Polar metabolites in the liver of wild-type mice after a 24-hour fast

Wild-type C57BL/6 mice had food withdrawn for 24 hours, and the largest liver lobe was then snap-frozen. Polar metabolites were extracted from the powdered tissue and measured by hydrophilic-interaction liquid chromatography with mass spectrometry. Prolonged fasting shifts the liver towards fatty acid oxidation and the production of ketone bodies such as 3-hydroxybutyrate, which serve as an alternative fuel for other organs.

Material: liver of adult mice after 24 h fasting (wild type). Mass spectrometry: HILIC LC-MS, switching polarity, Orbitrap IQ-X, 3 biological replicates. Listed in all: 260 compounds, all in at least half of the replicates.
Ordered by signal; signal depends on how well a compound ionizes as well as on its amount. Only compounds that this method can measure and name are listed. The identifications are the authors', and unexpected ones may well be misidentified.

Glutamine; Creatine; Carnitine; Choline; CAR 2:0; Betaine; Adenosine; Lactic acid or Glyceraldehyde; Nicotinamide; Glycerophosphocholine; 3-Hydroxybutyric acid; Taurine; CAR 6:0;O2; Phosphorylcholine; Lysine.
Glutathione; Deoxyguanosine monophosphate or Adenosine monophosphate; Phenylalanine; Norleucine or Leucine; CAR 4:0;OH; CAR 3:0; S-Adenosylhomocysteine; Dimethylglycine; Glutamic acid; Hypoxanthine; Isoleucine; Gluconic acid; N-Acetylglutamic acid; CAR 4:0; Pantothenic acid.
Malic acid; CAR 5:0;O2; AMP or dGMP; Ophthalmic acid; Alanine; Adenine; Deoxycarnitine; Aminoadipic acid; Hexosamine; 2-Aminoisobutyric acid or Aminobutyric acid; Pipecolic acid; CAR 16:0; Glutathione disulfide; Glycerol 3-phosphate or Glycerol 1-phosphate; 1-Methylhistidine or 3-Methylhistidine.
beta-Alanine; Succinic acid; CAR 18:1; Citric acid; CAR 5:0; ADP; Tryptophan; 2-Hydroxybutyric acid or 2-Hydroxyisobutyric acid; CAR 18:2; N-Methyl-2-pyridone-5-carboxamide; Ornithine; Uridine; Pyroglutamic acid; trans-4-Hydroxyproline or cis-4-Hydroxyproline; N6,N6,N6-Trimethyllysine.
Dimethylarginine; Xanthine; Malonylcarnitine; Methylthioadenosine; Guanidinopropionic acid; Sarcosine; Citrulline; 3-Ureidopropionic acid; Inosine; Nonanoic acid; Pentose phosphate; Dihydrobiopterin; UDP-N-acetylglucosamine or UDP-N-acetylgalactosamine; UMP; CAR 18:0.
CAR 20:4; CAR 6:0; Propionic acid; Serotonin; Uric acid; Phosphoethanolamine; Glutarylcarnitine; Guanidoacetic acid; Norvaline or Valine; Coenzyme A; Hexose; CAR 5:0;OH; GMP; Aspartic acid; CAR 16:1.
CAR 16:2; Thiamine; Proline; CAR 14:2; CAR 14:0; NAD+; N-Acetylglycine; Propionylglycine; CAR 6:0;OH; 3-Hydroxy-3-methylglutaric acid; UDP-glucose or UDP-galactose; Palmitic acid; Histidine; trans-1,2-Cyclohexanediol or Hexanoic acid; 2-Hydroxyglutaric acid.
CAR 20:1; Octanoic acid; Xanthosine; CAR 4:0;O2; CAR 20:2; Pyridoxal; CAR 14:1; Uracil; Imidazolepropionic acid; CAR 12:0; Serine; FAD; Trimethylacetic acid or Pentanoic acid; CAR 8:0; Fumaric acid.
Tyrosine; IMP; Hexose phosphate; Lactoylvaline; Cysteinylglycine; N-alpha-Acetyllysine; Heptanoic acid; Glycerol; Riboflavin; Fucose or Rhamnose; CAR 8:0;OH; CAR 10:0; Cytosine; NADH; NADP+.
N-Acetylleucine; GABA; Allantoin; 3-Phosphoglyceric acid; CDP-ethanolamine; Imidazoleacetic acid; Phosphocreatine; Methionine; Thiamine pyrophosphate; N-Acetylalanine; Guanidinosuccinic acid; Aconitic acid; CAR 16:0;OH; Glycine; CAR 18:1;OH.
Guanosine; Nicotinamide mononucleotide; Acetylserine; Indoxyl sulfate; ATP; Benzoic acid or Hydroxybenzaldehyde; N-Acetylglucosamine or N-Acetylgalactosamine; CAR 18:3; N-Acetylaspartic acid; Linoleic acid; Saccharopine; CAR 18:2;OH; Citramalic acid; N-Acetylasparagine; Citraconic acid.
Glucose; CAR 14:1;OH; Petroselinic acid or Elaidic acid or Oleic acid; CAR 12:1; myo-Inositol; CAR 16:1;OH; Isobutyric acid or Butyric acid or Acetoin; Allothreonine or Threonine; Sedoheptulose 7-phosphate; Bile acid; Homocitrulline; Azelaic acid; CAR 14:2;OH; Xylitol or Ribitol or Arabitol; Anserine.
Hypotaurine; Hippuric acid; CAR 14:0;OH; S-Adenosylmethionine; Glucuronic acid or Galacturonic acid; N-Acetylphenylalanine; Creatinine; Stearic acid; CAR 17:0; Pseudouridine; CAR 12:0;OH; 4-Hydroxyphenyllactic acid; Glutaric acid; Lactoylleucine; CDP-choline.
CAR 16:2;OH; 3-Methyl-2-oxovaleric acid or 4-Methyl-2-oxovaleric acid; CAR 10:1; Cystathionine; 2-Phosphoglyceric acid; Glucose 6-phosphate; N-Acetylneuraminic acid; Deoxyuridine; 2-Keto-3-deoxygluconic acid or Gluconolactone; 1-Methyladenosine; N-Acetylmethionine; CAR 18:0;OH; Glucaric acid or Galactaric acid; Dihydrouracil; Asparagine.
CAR 12:1;OH; 4-Pyridoxic acid; CAR 15:0; N-Acetylcysteine; Trimethylamine N-oxide; Suberic acid; 10-Hydroxydecanoic acid; CAR 20:0; Hexitol; Phosphoenolpyruvic acid; CMP; Glyceric acid; Adenosine 2',3'-cyclic phosphate; Ribose; GDP-mannose.
Orotic acid; 12-Hydroxydodecanoic acid; Malonic acid; gamma-Glutamylcysteine; N-Acetylglucosamine phosphate; 2-Oxobutyric acid or Acetoacetic acid; Indole-3-lactic acid; CAR 18:3;OH; Galactaric acid or Glucaric acid; Nicotinamide N-oxide; Thymidine; ADP-ribose; 2-Oxoadipic acid; Deoxycytidine; Glycocholic acid.
UDP-glucuronic acid; Lumichrome; Tartaric acid; 2-Oxoglutaric acid; Cytidine; Adenylosuccinic acid; Lactoylglutathione; NADPH; GTP; N-Acetyltryptophan; Acetyl-CoA; Hexose disaccharide; AICAR; Argininosuccinic acid; Glyceraldehyde 3-phosphate.
Dihydroorotic acid; 3-(4-Hydroxyphenyl)pyruvic acid; Arginine; SAICAR; Propionyl-CoA.

Free carnitine and short-chain acylcarnitines, above all acetylcarnitine, rank near the top together with 3-hydroxybutyrate, fitting a liver that is oxidizing fatty acids and making ketone bodies during a fast. Choline-related compounds such as betaine, glycerophosphocholine and phosphorylcholine are also prominent. Signal intensities depend on how well each compound ionizes, so the ordering is only a rough guide to relative amounts, and several entries cannot be told apart from isomers.